# At3g18790 ((thale cress) hypothetical protein), Arabidopsis thaliana

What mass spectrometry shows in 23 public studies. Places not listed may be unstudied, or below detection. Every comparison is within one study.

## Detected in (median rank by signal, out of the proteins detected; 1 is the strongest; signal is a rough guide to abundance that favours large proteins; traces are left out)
• whole plant	#1600 of 8500 (2 studies, 1100 to 2000)
• mature pollen	#1400 of 3700 (1 study)
• leaf	#2300 of 4300 (1 study)
• seedling	#2700 of 5400 (7 studies, 190 to 3400)
• cell suspension culture	#2600 of 4800 (1 study)
• root	#3800 of 7600 (3 studies, 3400 to 4100)
• seed	#4200 of 7800 (1 study)
• shoot	#4000 of 6100 (2 studies, 3800 to 4300)

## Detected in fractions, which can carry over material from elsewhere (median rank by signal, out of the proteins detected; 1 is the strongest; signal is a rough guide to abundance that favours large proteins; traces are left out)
• leaf nuclei, nuclear extract	#170 of 1600 (1 study)
• inflorescence, nuclei-enriched extract	#650 of 3200 (1 study)
• cultured cells, clathrin-coated vesicles	#820 of 3400 (1 study)
• cell suspension culture, soluble fraction	#1700 of 6000 (1 study)

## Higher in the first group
• 24 h white light vs 0 h (etiolated) [whole seedlings of Arabidopsis thaliana Col-0 grown 3 days in the dark]: 2x (n=3)
• 48 h white light vs 0 h (etiolated) [whole seedlings of Arabidopsis thaliana Col-0 grown 3 days in the dark]: 2.4x (n=3)
• 72 h white light vs 0 h (etiolated) [whole seedlings of Arabidopsis thaliana Col-0 grown 3 days in the dark]: 3.1x (n=3)
• 96 h white light vs 0 h (etiolated) [whole seedlings of Arabidopsis thaliana Col-0 grown 3 days in the dark]: 2.6x (n=3)

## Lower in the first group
• proUBQ10::sfGFP-MfnG (OMY-producing) vs wild type [shoots of 14-day-old Arabidopsis thaliana seedlings grown on MS Gelzan plates]: 3x (n=3)

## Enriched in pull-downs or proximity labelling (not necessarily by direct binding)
• NRPD1-3xFLAG pull-down vs nrpd1-3 mutant without tag [anti-FLAG pull-downs from flowers of Arabidopsis thaliana]: quantified only in NRPD1 WT (n=3)
• PININ-TurboID vs TurboID-YFP control [streptavidin pull-downs from 10-day-old Arabidopsis thaliana seedlings]: 9.6x (n=3)
• SR45-TurboID vs TurboID-YFP control [streptavidin pull-downs from 10-day-old Arabidopsis thaliana seedlings]: 4.9x (n=3)
• ACINUS-VENUS-TurboID pull-down vs YFP-TurboID control pull-down [anti-GFP pull-downs from total extracts of 10-day-old Arabidopsis thaliana seedlings]: 4.6x (n=3)
• ACINUS-VENUS-TurboID pull-down vs YFP-TurboID control pull-down [anti-GFP pull-downs from nucleus-enriched extracts of 10-day-old Arabidopsis thaliana seedlings]: 650x (n=3)